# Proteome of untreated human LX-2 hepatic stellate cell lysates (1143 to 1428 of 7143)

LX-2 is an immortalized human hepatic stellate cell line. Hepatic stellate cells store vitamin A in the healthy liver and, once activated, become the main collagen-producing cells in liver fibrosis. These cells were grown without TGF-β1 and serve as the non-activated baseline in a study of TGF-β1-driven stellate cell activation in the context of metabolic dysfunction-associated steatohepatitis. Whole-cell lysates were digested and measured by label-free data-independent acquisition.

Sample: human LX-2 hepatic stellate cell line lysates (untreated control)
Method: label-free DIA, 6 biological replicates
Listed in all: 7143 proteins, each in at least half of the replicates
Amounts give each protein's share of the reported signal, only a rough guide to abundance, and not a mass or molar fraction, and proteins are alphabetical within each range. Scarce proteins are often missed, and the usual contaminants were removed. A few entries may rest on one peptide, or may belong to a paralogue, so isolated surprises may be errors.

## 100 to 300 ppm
ABCF2; ACAA2; ACACA; ACADM; ACP1; ADISSP; ADSL; AHSA1; AK3; AKR1E2; ALDH18A1; ALDH4A1.
ANAPC4; ANKFY1; AP1M1; AP2A1; AP2M1; ARPP19; ASL; ASRGL1; ATL3; ATXN2; ATXN2L; BAG2.
BCAS2; BCAT1; BID; BLVRA; BPHL; BPNT1; CAB39; CAP2; CAPRIN1; CASP3; CBFB; CCN1.
CD81; CDH2; CETN2; CHD4; CHORDC1; CIRBP; CIT; CLNS1A; CMAS; CMPK1; COL1A1; COPG2.
COPS4; COPS7A; CORO7; COX5A; CPSF6; CPSF7; CSNK2A1; CSTF2; CTIF; CTSA; CTSB; CUL4B.
CXCL12; DARS1; DCTN3; DCTPP1; DDX23; DDX46; DENND2A; DLAT; DNAJA1; DNAJB4; DNAJB6; DNM2.
DPM3; DR1; DRAP1; DTD1; DYNC1LI2; EBP; ECSIT; EIF1; EIF3B; EIF3F; EIF3H; EIF4E.
EPS15; ERAP2; EXOSC7; FARSA; FBLIM1; FKBP8; GALK1; GET3; GMFB; GNAQ; GNAS; GOLPH3.
GRSF1; GSPT1; GSTM2; GSTO1; GTF2I; HADH; HCFC1; HCLS1; HERC4; HNRNPUL1; HSDL2; HSP90AB4P.
HSPBP1; HUWE1; IFI16; IKBIP; ILK; ILKAP; INIP; ISCU; ITPA; JPT1; KANK2; KARS1.
L1CAM; LACTB; LAMC1; LBR; LIN7C; LMF2; LPCAT1; LRBA; LSM3; LSM6; MAD2L1; MAGOH.
MAP2K2; MAP3K7; MAPK1IP1L; MCTS1; MED17; MLEC; MOB1B/MOB1A; MRPS34; MSH6; MT-ATP6; MTCH1; MTOR.
NAA15; NAMPT; NANS; NCAPG; NCAPH; NDRG3; NDUFC2; NENF; NIBAN1; NIT2; NOMO3/NOMO2; NPLOC4.
NPTN; NR2F2; NRAS; NSUN2; NUCB1; NUP155; NUP93; OGA; OGDH; OSBP; PABPC5; PABPN1.
PAFAH1B2; PARVA; PCYT1A; PCYT2; PEF1; PFDN1; PFKL; PFKM; PGM1; PGM3; PIK3R4; PIN4.
PITPNB; PLBD2; PLPBP; PM20D2; POFUT1; PPIL1; PPP1R7; PRKAG1; PRPF8; PRPS2; PRRC1; PSMB8.
PSMD5; PSMD6; PSMD9; PTK7; PTRHD1; PXN; PYGL; Q8N1Y9 (Putative uncharacterized protein FLJ37218); QDPR; RAB18; RAB2A; RAB32.
RAB5B; RAB6B; RABIF; RAI14; RANBP6; RANGAP1; RAP2B; RBL1; RBM12; RBM25; RFC4; RPA1.
RPE; RRAGA; RRM1; RTRAF; RUFY1; SAE1; SCAMP3; SCAMP4; SCARB2; SDHB; SEC13; SEC16A.
SEC23B; SF3A2; SF3B1; SF3B4; SH3GL1; SHMT1; SLC16A1; SLC25A10; SLC25A13; SLFN11; SMAD2; SNX1.
SNX6; SORD; SPARC; SPCS3; SQOR; SRM; SRP68; SRP9; SRSF11; SSB; STAU1; STOML2.
STRIP1; SUCLA2; SYNE2; TIPRL; TMCO1; TMEM230; TMEM33; TMX3; TNFSF4; TNPO3; TOP1; TP53.
TPP2; TRIO; TUBB3; TUBG1; TUBGCP2; TXLNA; TXNRD1; UBA2; UBA5; UBE2L6; USO1; USP9X.
UTRN; VARS1; VTA1; WARS1; WBP11; WDFY1; WDHD1; YTHDF3; ZNF207; ZNF706.